Targeted polar metabolites in wild-type mouse brain

Brain tissue was collected from wild-type mice that served as controls in a study of Atp13a2 knockout animals, sampled at roughly 5 and 15 months of age and combined here. ATP13A2 is an endolysosomal polyamine transporter linked to Parkinson's disease and other lysosomal neurodegenerative conditions. Mice were perfused with cold saline before dissection, and small polar metabolites were extracted in methanol and measured with a targeted HILIC mass spectrometry panel in positive ion mode.

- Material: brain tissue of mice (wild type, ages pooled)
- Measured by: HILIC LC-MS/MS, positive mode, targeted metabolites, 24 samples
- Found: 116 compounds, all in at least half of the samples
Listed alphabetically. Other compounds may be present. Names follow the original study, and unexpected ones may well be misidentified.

- 1-Methylhistidine
- 1-Methylnicotinamide
- 3-Hydroxy-N6,N6,N6-trimethyllysine
- 4-Hydroxyproline
- 4-Trimethylammoniobutanal
- 5'-Methylthioadenosine
- 5-Hydroxyindoleacetic acid
- 5-Hydroxytryptophan
- 7-Methylguanine
- 7-Methylguanosine
- 8-Hydroxyguanosine
- Adenine
- Adenosine
- ADMA
- ADP-ribose
- Alanine
- alpha-Tocopherol
- Arabitol
- Arginine
- Ascorbic acid
- Asparagine
- Aspartic acid
- Betaine
- Butyrobetaine
- CAR 10:0
- CAR 14:0
- CAR 16:0
- CAR 16:1
- CAR 18:0
- CAR 18:2
- CAR 2:0
- CAR 3:0
- CAR 4:0
- CAR 4:0;OH
- CAR 5:0
- CAR 5:0;OH
- CAR 6:0
- CAR 8:0
- Carnitine
- Choline
- Citrulline
- Creatine
- Creatinine
- Cystathionine
- Cysteine
- Cysteinylglycine
- Cystine
- Cytosine
- Deoxyadenosine
- Deoxyguanosine
- Deoxyinosine
- Dimethylethanolamine
- Dimethylglycine
- DOPA
- Dopamine
- Epinephrine
- Ergothioneine
- Ethanolamine
- GABA
- Glutamic acid
- Glutamine
- Glutathione
- Glutathione disulfide
- Glycerophosphocholine
- Glycine
- Guanine
- Guanosine
- Histamine
- Histidine
- Homocysteine
- Homoserine
- Hydroxyhexanoylcarnitine
- Hypoxanthine
- Imidazoleacetic acid
- Indole
- Inosine
- Kynurenine
- Leucine
- Lysine
- Melatonin
- Methionine
- Methionine sulfoxide
- N-Acetylaspartic acid
- N-Acetylserine
- N1,N8-Diacetylspermidine
- N1-Acetylspermidine
- N6,N6,N6-Trimethyllysine
- NAD+
- Nicotinamide
- Nicotinamide riboside
- Nicotinic acid
- Norepinephrine
- Ornithine
- Phenylalanine
- Proline
- Pyridoxamine
- Pyroglutamic acid
- S-Adenosylhomocysteine
- S-Adenosylmethionine
- Sarcosine
- Serine
- Serotonin
- Sucrose
- Taurine
- Thiamine
- Threonine
- Trigonelline
- Tryptophan
- Tyrosine
- Uracil
- Uric acid
- Uridine
- Valerobetaine
- Valine
- Xanthine
- Xanthosine

The panel covers neurotransmitters and their precursors (glutamate, GABA, dopamine, norepinephrine, serotonin, DOPA, 5-hydroxytryptophan), N-acetylaspartate, a series of short- to long-chain acylcarnitines, and intermediates of one-carbon and methionine metabolism such as S-adenosylmethionine and S-adenosylhomocysteine. Acetylated polyamine catabolites (N1-acetylspermidine and N1,N8-diacetylspermidine) are included, which matters given ATP13A2's role in polyamine transport. Some compounds, such as ergothioneine, cannot be made by mice and come from the diet.